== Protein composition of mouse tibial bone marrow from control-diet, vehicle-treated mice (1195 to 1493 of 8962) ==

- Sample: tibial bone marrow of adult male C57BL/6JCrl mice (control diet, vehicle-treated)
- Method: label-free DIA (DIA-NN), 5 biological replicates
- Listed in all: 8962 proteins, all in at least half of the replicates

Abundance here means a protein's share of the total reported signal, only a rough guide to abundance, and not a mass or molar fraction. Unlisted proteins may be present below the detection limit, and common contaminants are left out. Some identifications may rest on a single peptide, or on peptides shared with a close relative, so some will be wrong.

Cad (Multifunctional protein CAD): 73 ppm; Olfm4 (Olfactomedin-4): 73 ppm; Fes (Tyrosine-protein kinase Fes/Fps): 73 ppm; Stk24 (Serine/threonine-protein kinase 24): 73 ppm; Cpne1 (Copine-1): 73 ppm; Lsm7 (U6 snRNA-associated Sm-like protein LSm7): 73 ppm; Cbr1 (Carbonyl reductase [NADPH] 1): 72 ppm; Apoa4 (Apolipoprotein A-IV): 72 ppm; Cuta (Protein CutA): 72 ppm; Numa1 (Nuclear mitotic apparatus protein 1): 72 ppm; Ly6c2 (Lymphocyte antigen 6C2): 72 ppm; Treml1 (Trem-like transcript 1 protein): 72 ppm; Nsf (Vesicle-fusing ATPase): 72 ppm; Myom2 (Myomesin 2): 72 ppm; Ppm1g (Protein phosphatase 1G): 72 ppm; Mthfd1l (Monofunctional C1-tetrahydrofolate synthase, mitochondrial): 72 ppm; Epb42 (Protein 4.2): 71 ppm; Ndufb6 (NADH dehydrogenase [ubiquinone] 1 beta subcomplex subunit 6): 71 ppm; Hmgn5 (High mobility group nucleosome-binding domain-containing protein 5): 71 ppm; Sqor (Sulfide:quinone oxidoreductase, mitochondrial): 71 ppm; Eprs1 (Bifunctional glutamate/proline--tRNA ligase): 71 ppm; Chd4 (Chromodomain-helicase-DNA-binding protein 4): 71 ppm; Psmd5 (26S proteasome non-ATPase regulatory subunit 5): 71 ppm; Pyhin1 (Pyrin and HIN domain-containing protein 1): 71 ppm; Uros (Uroporphyrinogen-III synthase): 71 ppm; Itgb1 (Integrin beta-1): 71 ppm; Npc2 (NPC intracellular cholesterol transporter 2): 71 ppm; Sh3bgrl (Adapter Sh3bgrl): 71 ppm; Eif1ax (Eukaryotic translation initiation factor 1A, X-chromosomal): 71 ppm.
Arrb2 (Beta-arrestin-2): 70 ppm; Ncapg (Non-SMC condensin I complex, subunit G): 70 ppm; Sdcbp (Syntenin-1): 70 ppm; Psmf1 (Proteasome inhibitor PI31 subunit): 70 ppm; Lima1 (LIM domain and actin-binding protein 1): 70 ppm; Acadm (Medium-chain specific acyl-CoA dehydrogenase, mitochondrial): 70 ppm; Uggt1 (UDP-glucose:glycoprotein glucosyltransferase 1): 70 ppm; Csk (Tyrosine-protein kinase CSK): 70 ppm; Tor1aip1 (Torsin-1A-interacting protein 1): 70 ppm; Ufc1 (Ubiquitin-fold modifier-conjugating enzyme 1): 70 ppm; Fis1 (Mitochondrial fission 1 protein): 70 ppm; Ccar1 (Cell division cycle and apoptosis regulator protein 1): 70 ppm; Prg3 (Proteoglycan 3): 70 ppm; Npepps (Puromycin-sensitive aminopeptidase): 69 ppm; Smc1a (Structural maintenance of chromosomes protein 1A): 69 ppm; Mrpl23 (Large ribosomal subunit protein uL23m): 69 ppm; Slc25a12 (Electrogenic aspartate/glutamate antiporter SLC25A12, mitochondrial): 69 ppm; Tmx1 (Thioredoxin-related transmembrane protein 1): 69 ppm; Abcf1 (ATP-binding cassette sub-family F member 1): 69 ppm; Cbx1 (Chromobox protein homolog 1): 69 ppm; Ppp1cb (Serine/threonine-protein phosphatase PP1-beta catalytic subunit): 69 ppm; Dyrk1a (Dual specificity tyrosine-phosphorylation-regulated kinase 1A): 69 ppm; Selenot (Thioredoxin reductase-like selenoprotein T): 69 ppm; Srsf10 (Serine/arginine-rich splicing factor 10): 69 ppm; Memo1 (Protein MEMO1): 69 ppm; RTRAF (RNA transcription, translation and transport factor protein): 69 ppm; Cyfip1 (Cytoplasmic FMR1-interacting protein 1): 69 ppm; Eif3g (Eukaryotic translation initiation factor 3 subunit G): 69 ppm; Prpf40a (Pre-mRNA-processing factor 40 homolog A): 68 ppm.
Pdlim1 (PDZ and LIM domain protein 1): 68 ppm; Atp6v0d1 (V-type proton ATPase subunit d 1): 68 ppm; Arhgef1 (Rho guanine nucleotide exchange factor 1): 68 ppm; Ppa1 (Inorganic pyrophosphatase): 68 ppm; S100a13 (Protein S100-A13): 68 ppm; Xdh (Xanthine dehydrogenase/oxidase): 68 ppm; Gp1bb (Platelet glycoprotein Ib beta chain): 68 ppm; Asns (Asparagine synthetase [glutamine-hydrolyzing]): 68 ppm; Mtch2 (Mitochondrial carrier homolog 2): 68 ppm; Add1 (Alpha-adducin): 68 ppm; Calu (Calumenin): 68 ppm; Acin1 (Apoptotic chromatin condensation inducer in the nucleus): 68 ppm; Naa15 (N(alpha)-acetyltransferase 15, NatA auxiliary subunit): 68 ppm; Ibtk (Inhibitor of Bruton tyrosine kinase): 68 ppm; Ndufs3 (NADH dehydrogenase [ubiquinone] iron-sulfur protein 3, mitochondrial): 68 ppm; Gng12 (Guanine nucleotide-binding protein G(I)/G(S)/G(O) subunit gamma-12): 68 ppm; Ethe1 (Persulfide dioxygenase ETHE1, mitochondrial): 68 ppm; Sec22b (Vesicle-trafficking protein SEC22b): 68 ppm; Gm45837 (Phosphodiesterase): 67 ppm; Echs1 (Enoyl-CoA hydratase, mitochondrial): 67 ppm; Nt5c3a (Cytosolic 5'-nucleotidase 3A): 67 ppm; Carhsp1 (Calcium-regulated heat stable protein 1): 67 ppm; Psat1 (Phosphoserine aminotransferase): 67 ppm; Chmp4b (Charged multivesicular body protein 4b): 67 ppm; Mpz (Myelin protein P0): 67 ppm, found in 4 of 5; Gmfb (Glia maturation factor beta): 67 ppm; Ndufb3 (NADH dehydrogenase [ubiquinone] 1 beta subcomplex subunit 3): 66 ppm; Vrk1 (Serine/threonine-protein kinase VRK1): 66 ppm; Hsd11b1 (11-beta-hydroxysteroid dehydrogenase 1): 66 ppm.
Pfdn6 (Prefoldin subunit 6): 66 ppm; Q91V76 (Ester hydrolase C11orf54 homolog): 66 ppm; Snx12 (Sorting nexin-12): 66 ppm; Cd9 (CD9 antigen): 66 ppm; Dbnl (Drebrin-like protein): 66 ppm; Ndufs2 (NADH dehydrogenase [ubiquinone] iron-sulfur protein 2, mitochondrial): 66 ppm; Psmd9 (26S proteasome non-ATPase regulatory subunit 9): 66 ppm; Kpna3 (Importin subunit alpha-4): 66 ppm; Acyp1 (Acylphosphatase-1): 65 ppm; Bcat2 (Branched-chain-amino-acid aminotransferase, mitochondrial): 65 ppm; Ubtf (Upstream binding transcription factor, RNA polymerase I): 65 ppm; Tcirg1 (V-type proton ATPase subunit a): 65 ppm; Iqgap2 (Ras GTPase-activating-like protein IQGAP2): 65 ppm; Ube2k (Ubiquitin-conjugating enzyme E2 K): 65 ppm; Rpe (Ribulose-phosphate 3-epimerase): 65 ppm; Cd36 (Platelet glycoprotein 4): 65 ppm; Mcemp1 (Mast cell-expressed membrane protein 1): 65 ppm; Ide (Insulin degrading enzyme): 65 ppm; Xpnpep1 (X-prolyl aminopeptidase (aminopeptidase P) 1, soluble): 65 ppm; Nsfl1c (NSFL1 cofactor p47): 65 ppm; Ppp6c (Serine/threonine-protein phosphatase 6 catalytic subunit): 65 ppm; Csde1 (Cold shock domain-containing protein E1): 65 ppm; Usp37 (Ubiquitin carboxyl-terminal hydrolase 37): 65 ppm, found in 4 of 5; Ralb (Ras-related protein Ral-B): 65 ppm; Rab33b (Ras-related protein Rab-33B): 65 ppm; Fhod1 (FH1/FH2 domain-containing protein 1): 65 ppm; Atp1b3 (Sodium/potassium-transporting ATPase subunit beta-3): 65 ppm; Fkbp3 (Peptidyl-prolyl cis-trans isomerase FKBP3): 65 ppm; Stt3a (Dolichyl-diphosphooligosaccharide--protein glycosyltransferase subunit STT3A): 64 ppm.
Itgb3 (Integrin beta-3): 64 ppm; Iars1 (Isoleucine--tRNA ligase, cytoplasmic): 64 ppm; Hmox2 (Heme oxygenase 2): 64 ppm; Aimp2 (Aminoacyl tRNA synthase complex-interacting multifunctional protein 2): 64 ppm; Marcks (Myristoylated alanine-rich C-kinase substrate): 64 ppm; Ddx6 (Probable ATP-dependent RNA helicase DDX6): 64 ppm; Gc (Vitamin D-binding protein): 64 ppm; Hcfc1 (Host cell factor 1): 64 ppm; Vwa5a (von Willebrand factor A domain-containing protein 5A): 64 ppm; Gpx3 (Glutathione peroxidase 3): 64 ppm; Gp5 (Glycoprotein 5 platelet): 64 ppm; Mgst3 (Glutathione S-transferase 3, mitochondrial): 64 ppm; Rnpep (Aminopeptidase B): 64 ppm; Ndufa12 (NADH dehydrogenase [ubiquinone] 1 alpha subcomplex subunit 12): 64 ppm; Ppp3ca (Protein phosphatase 3 catalytic subunit alpha): 64 ppm; Rhot2 (Mitochondrial Rho GTPase 2): 63 ppm; Rars1 (Arginine--tRNA ligase, cytoplasmic): 63 ppm; Rbmxl1 (RNA binding motif protein, X-linked-like-1): 63 ppm; Adprh (ADP-ribosylhydrolase ARH1): 63 ppm; Acp5 (Tartrate-resistant acid phosphatase type 5): 63 ppm; Aldh3b1 (Aldehyde dehydrogenase family 3 member B1): 63 ppm; Adk (Adenosine kinase): 63 ppm; Sptan1 (Spectrin alpha chain, non-erythrocytic 1): 63 ppm; Blmh (Bleomycin hydrolase): 63 ppm; Chmp1b1 (Charged multivesicular body protein 1B1): 63 ppm; Crkl (Crk-like protein): 63 ppm; Rrbp1 (Ribosome-binding protein 1): 63 ppm; Comt (Catechol O-methyltransferase): 63 ppm; Hm13 (Signal peptide peptidase): 63 ppm.
Dcps (m7GpppX diphosphatase): 63 ppm; Pfas (Phosphoribosylformylglycinamidine synthase): 63 ppm; Gspt1 (Eukaryotic peptide chain release factor GTP-binding subunit ERF3A): 63 ppm; Dctn1 (Dynactin subunit 1): 62 ppm; Rad23a (UV excision repair protein RAD23 homolog A): 62 ppm; Q8WUR0 (Protein C19orf12 homolog): 62 ppm; Gfm1 (Elongation factor G, mitochondrial): 62 ppm; Clint1 (Clathrin interactor 1): 62 ppm; Pafah1b1 (Platelet-activating factor acetylhydrolase IB subunit beta): 62 ppm; Kpna2 (Importin subunit alpha-1): 62 ppm; Specc1 (Cytospin-B): 62 ppm; Ube2q1 (Ubiquitin-conjugating enzyme E2 Q1): 62 ppm; Ahcyl1 (S-adenosylhomocysteine hydrolase-like protein 1): 62 ppm; Nucb1 (Nucleobindin-1): 62 ppm; Srm (Spermidine synthase): 62 ppm; Erp44 (Endoplasmic reticulum resident protein 44): 62 ppm; Slc2a3 (Solute carrier family 2, facilitated glucose transporter member 3): 62 ppm; Wasf2 (Actin-binding protein WASF2): 61 ppm; Tubb2a (Tubulin beta-2A chain): 61 ppm; Wdr5 (WD repeat-containing protein 5): 61 ppm; Ddx19a (ATP-dependent RNA helicase DDX19A): 61 ppm; Ppih (Peptidyl-prolyl cis-trans isomerase): 61 ppm; Psmd4 (26S proteasome non-ATPase regulatory subunit 4): 61 ppm; Eno2 (Gamma-enolase): 61 ppm; Rangap1 (Ran GTPase-activating protein 1): 61 ppm; Trap1 (Heat shock protein 75 kDa, mitochondrial): 61 ppm; Sap18 (Histone deacetylase complex subunit SAP18): 61 ppm; Ehd2 (EH domain-containing protein 2): 61 ppm; Gmps (GMP synthase [glutamine-hydrolyzing]): 61 ppm.
Nckap1l (Nck-associated protein 1-like): 61 ppm; Siglec1 (Sialoadhesin): 61 ppm; Ndufa10 (NADH dehydrogenase [ubiquinone] 1 alpha subcomplex subunit 10, mitochondrial): 61 ppm; Ctsh (Pro-cathepsin H): 61 ppm; Asph (Aspartyl/asparaginyl beta-hydroxylase): 61 ppm; Fam50a (Protein FAM50A): 60 ppm; Rps27l (Small ribosomal subunit protein eS27-like): 60 ppm; Tnpo1 (Transportin-1): 60 ppm; Uchl5 (Ubiquitin carboxyl-terminal hydrolase isozyme L5): 60 ppm; Prps1 (Ribose-phosphate pyrophosphokinase 1): 60 ppm; Mtnd4 (NADH-ubiquinone oxidoreductase chain 4): 60 ppm; Pycr2 (Pyrroline-5-carboxylate reductase 2): 60 ppm; Pcyt1a (Choline-phosphate cytidylyltransferase A): 60 ppm; Iah1 (Isoamyl acetate-hydrolyzing esterase 1 homolog): 60 ppm; Wdfy4 (WD repeat- and FYVE domain-containing protein 4): 60 ppm; Dpep1 (Dipeptidase 1): 60 ppm; Uap1l1 (UDP-N-acetylhexosamine pyrophosphorylase-like protein 1): 60 ppm; Uck1 (Uridine-cytidine kinase 1): 60 ppm; Uqcrh (Cytochrome b-c1 complex subunit 6, mitochondrial): 60 ppm; Rnaset2a/Rnaset2b (Ribonuclease T2-A): 60 ppm; Trmt112 (Multifunctional methyltransferase subunit TRM112-like protein): 60 ppm; Pgm2 (Phosphopentomutase): 60 ppm; Psmb5 (Proteasome subunit beta type-5): 60 ppm; Wiz (Widely-interspaced zinc finger motifs): 60 ppm; Atp6v1c1 (V-type proton ATPase subunit C 1): 60 ppm; Apmap (Adipocyte plasma membrane-associated protein): 60 ppm; Mbnl1 (Muscleblind like splicing regulator 1): 59 ppm; Lypla1 (Acyl-protein thioesterase 1): 59 ppm; Dkc1 (H/ACA ribonucleoprotein complex subunit DKC1): 59 ppm.
Slmap (Sarcolemmal membrane-associated protein): 59 ppm; Gnai3 (Guanine nucleotide-binding protein G(i) subunit alpha-3): 59 ppm; Rassf2 (Ras association domain-containing protein 2): 59 ppm; Rap1a (Ras-related protein Rap-1A): 59 ppm; Decr1 (2,4-dienoyl-CoA reductase [(3E)-enoyl-CoA-producing], mitochondrial): 59 ppm; Srrm1 (Serine/arginine repetitive matrix protein 1): 59 ppm; Mcts1 (Malignant T-cell-amplified sequence 1): 59 ppm; Psmb6 (Proteasome subunit beta type-6): 59 ppm; Aimp1 (Aminoacyl tRNA synthase complex-interacting multifunctional protein 1): 58 ppm; Galk1 (Galactokinase): 58 ppm; Nup210 (Nuclear pore membrane glycoprotein 210): 58 ppm; Tmem43 (Transmembrane protein 43): 58 ppm; Snx5 (Sorting nexin-5): 58 ppm; Bphl (Serine hydrolase BPHL): 58 ppm; Ddx39a (ATP-dependent RNA helicase DDX39A): 58 ppm; Snap23 (Synaptosomal-associated protein): 58 ppm; Tmx3 (Protein disulfide-isomerase TMX3): 58 ppm; Gpd1l (Glycerol-3-phosphate dehydrogenase 1-like protein): 58 ppm; Eif2a (Eukaryotic translation initiation factor 2A): 58 ppm; Oxct1 (Succinyl-CoA:3-ketoacid coenzyme A transferase 1, mitochondrial): 58 ppm; Serpinf2 (Alpha-2-antiplasmin): 58 ppm; Was (Actin nucleation-promoting factor WAS): 58 ppm; Arf6 (ADP-ribosylation factor 6): 58 ppm; Apex1 (DNA repair nuclease/redox regulator APEX1): 58 ppm; Skap2 (Src kinase-associated phosphoprotein 2): 58 ppm; Hnrnph2 (Heterogeneous nuclear ribonucleoprotein H2): 58 ppm; Nt5c2 (Cytosolic purine 5'-nucleotidase): 58 ppm; Gnpda1 (Glucosamine-6-phosphate deaminase 1): 58 ppm; Qdpr (Dihydropteridine reductase): 58 ppm.
Lgals3bp (Galectin-3-binding protein): 58 ppm; Ndufs8 (NADH dehydrogenase [ubiquinone] iron-sulfur protein 8, mitochondrial): 57 ppm; Naxe (NAD(P)H-hydrate epimerase): 57 ppm; Abcb10 (ATP-binding cassette sub-family B member 10, mitochondrial): 57 ppm; Acadvl (Very long-chain specific acyl-CoA dehydrogenase, mitochondrial): 57 ppm; Rheb (GTP-binding protein Rheb): 57 ppm; Pdlim5 (PDZ and LIM domain protein 5): 57 ppm; Cpq (Carboxypeptidase Q): 57 ppm; Pabpn1 (Polyadenylate-binding protein 2): 57 ppm; Smu1 (WD40 repeat-containing protein SMU1): 57 ppm; U2surp (U2 snRNP-associated SURP motif-containing protein): 57 ppm; Nedd8 (Ubiquitin-like protein NEDD8): 57 ppm; Snx1 (Sorting nexin-1): 57 ppm; Pacsin2 (Protein kinase C and casein kinase substrate in neurons protein 2): 57 ppm; Isyna1 (Inositol-3-phosphate synthase 1): 57 ppm; Smc3 (Structural maintenance of chromosomes protein 3): 57 ppm; Acsl6 (Long-chain-fatty-acid--CoA ligase 6): 56 ppm; Sec24d (SEC24 homolog D, COPII coat complex component): 56 ppm; Vav1 (Proto-oncogene vav): 56 ppm; Aldh18a1 (Delta-1-pyrroline-5-carboxylate synthase): 56 ppm; Scamp2 (Secretory carrier-associated membrane protein 2): 56 ppm; Puf60 (Poly(U)-binding-splicing factor PUF60): 56 ppm; Eif5 (Eukaryotic translation initiation factor 5): 56 ppm; Stt3b (dolichyl-diphosphooligosaccharide--protein glycotransferase): 56 ppm; Ndufs5 (NADH dehydrogenase [ubiquinone] iron-sulfur protein 5): 56 ppm; Tacc1 (Transforming acidic coiled-coil-containing protein 1): 56 ppm; Ncapd2 (Condensin complex subunit 1): 56 ppm; Rab6a (Ras-related protein Rab-6A): 56 ppm; Cab39 (Calcium-binding protein 39): 56 ppm.
Fbxo9 (F-box only protein 9): 56 ppm; Sec11a (Signal peptidase complex catalytic subunit SEC11A): 56 ppm; Nudt5 (ADP-sugar pyrophosphatase): 56 ppm; H6pd (GDH/6PGL endoplasmic bifunctional protein): 56 ppm; Ppp6r3 (Serine/threonine-protein phosphatase 6 regulatory subunit 3): 56 ppm; Tmx4 (Thioredoxin-related transmembrane protein 4): 56 ppm; Upf1 (Regulator of nonsense transcripts 1): 56 ppm; Stk4 (Serine/threonine-protein kinase 4): 56 ppm; Ndufa8 (NADH dehydrogenase [ubiquinone] 1 alpha subcomplex subunit 8): 56 ppm; Psmb10 (Proteasome subunit beta type-10): 56 ppm; Smarcc2 (SWI/SNF complex subunit SMARCC2): 56 ppm; Abcc1 (Multidrug resistance-associated protein 1): 55 ppm; Itgb2l (Integrin beta-2-like protein): 55 ppm; Fmnl1 (Formin-like protein 1): 55 ppm; Dcun1d1 (DCN1-like protein 1): 55 ppm; Myoz1 (Myozenin-1): 55 ppm; Galns (N-acetylgalactosamine-6-sulfatase): 55 ppm; Dhrs1 (Dehydrogenase/reductase SDR family member 1): 55 ppm; Gmpr2 (GMP reductase 2): 55 ppm; Lsm6 (U6 snRNA-associated Sm-like protein LSm6): 55 ppm; Derl1 (Derlin-1): 55 ppm; Cnbp (CCHC-type zinc finger nucleic acid binding protein): 55 ppm; Diaph1 (Diaphanous related formin 1): 55 ppm; Grk2 (Beta-adrenergic receptor kinase 1): 55 ppm; Ilf3 (Interleukin enhancer-binding factor 3): 55 ppm; Ubxn1 (UBX domain-containing protein 1): 55 ppm; Dazap1 (DAZ-associated protein 1): 55 ppm; Lgmn (Legumain): 55 ppm; Lmnb2 (Lamin-B2): 55 ppm.
Cdc5l (Cell division cycle 5-like protein): 55 ppm; Lyn (Tyrosine-protein kinase Lyn): 55 ppm; Vcam1 (Vascular cell adhesion protein 1): 55 ppm; Luc7l2 (Putative RNA-binding protein Luc7-like 2): 54 ppm; Rap1gds1 (Rap1 GTPase-GDP dissociation stimulator 1): 54 ppm; Elmo1 (Engulfment and cell motility protein 1): 54 ppm; Kif15 (Kinesin-like protein KIF15): 54 ppm; Mars1 (Methionine--tRNA ligase, cytoplasmic): 54 ppm; Celf1 (CUGBP Elav-like family member 1): 54 ppm.